Title: Homo sapiens CYP3A4 Cytochrome P450 3A4

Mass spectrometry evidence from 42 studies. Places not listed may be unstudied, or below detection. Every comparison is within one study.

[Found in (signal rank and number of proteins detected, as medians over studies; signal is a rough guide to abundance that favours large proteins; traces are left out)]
jejunal enterocytes | rank 210 of 6200 (1 study)
primary hepatocytes | rank 200 of 4900 (3 studies, 130 to 210)
hepatocyte spheroids | rank 170 of 3200 (3 studies, 140 to 170)
HepaRG cells | rank 140 of 2200 (3 studies, 89 to 160)
hepatocytes | rank 180 of 3500 (7 studies, 42 to 350)
liver | rank 260 of 4700 (21 studies, middle half 170 to 360)
jejunal mucosa | rank 390 of 6400 (1 study)
liver spheroids | rank 380 of 3700 (2 studies, 86 to 680)
ileum | rank 940 of 3500 (1 study)
liver microtissues | rank 750 of 1300 (1 study)
metastatic pancreatic ductal adenocarcinoma tumor | rank 1800 of 7000 (1 study)
bile duct | rank 1800 of 4600 (1 study)
intestinal organoid monolayers (Homo sapiens with microbial community) | rank 3700 of 6300 (1 study)
U1 cells (Homo sapiens with Human immunodeficiency virus 1) | rank 4100 of 6400 (1 study)

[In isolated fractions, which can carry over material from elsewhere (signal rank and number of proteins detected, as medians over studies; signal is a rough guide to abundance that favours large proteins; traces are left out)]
liver, microsomes | rank 33 of 3800 (1 study)
liver, low-speed pellet | rank 240 of 3600 (1 study)

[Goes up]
human jejunal enteroids derived from adult stem cells | basal-out suspension culture vs Matrigel culture, both in differentiation medium for 6 days | 430x (n=4)
human jejunal enteroids derived from adult stem cells | apical-out suspension culture vs Matrigel culture, both in differentiation medium for 6 days | 390x (n=4)

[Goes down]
differentiated human HepaRG hepatocyte-like cells | low-dose deoxynivalenol vs DMSO vehicle | 2x (n=4)
differentiated human HepaRG hepatocyte-like cells | middle-dose deoxynivalenol vs DMSO vehicle | 2.3x (n=4)
differentiated human HepaRG hepatocyte-like cells | high-dose deoxynivalenol vs DMSO vehicle | 3.2x (n=4)
3D spheroids of primary human hepatocytes | serum-free substitute vs fetal bovine serum at seeding, 1 week culture | 1.8x (n=4)
liver tissue from patients with hepatocellular carcinoma | hepatocellular carcinoma tumor vs adjacent non-tumor tissue | 8.6x (n=124)
liver tissue of hepatocellular carcinoma patients | hepatocellular carcinoma tumor vs matched adjacent non-tumor tissue | 5.4x (n=8)
formalin-fixed paraffin-embedded liver tissue from patients with hepatocellular carcinoma | lymphocyte-rich hepatocellular carcinoma vs adjacent normal tissue | 2x (n=13)
immune cell-depleted cell pellets (tumor, hepatocyte and stromal cells) from liver tissue of patients with hepatocellular carcinoma | hepatocellular carcinoma tumor vs adjacent non-tumorous liver | 3.5x (n=29)
RIPA-soluble protein fraction of human liver tissue | severe alcohol-related hepatitis vs healthy liver | 23x (n=11)
RIPA-soluble protein fraction of human liver tissue | alcohol-related cirrhosis vs healthy liver | 3.5x (n=11)
RIPA-soluble protein fraction of human liver tissue | severe alcohol-related hepatitis vs alcohol-related cirrhosis | 6x (n=12)
human U1 promonocytic cells latently infected with HIV-1 | prostratin vs untreated | 1.5x (n=3)

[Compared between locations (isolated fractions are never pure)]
Homo sapiens | hepatic stellate cells vs hepatocytes | 3600x lower (n=3)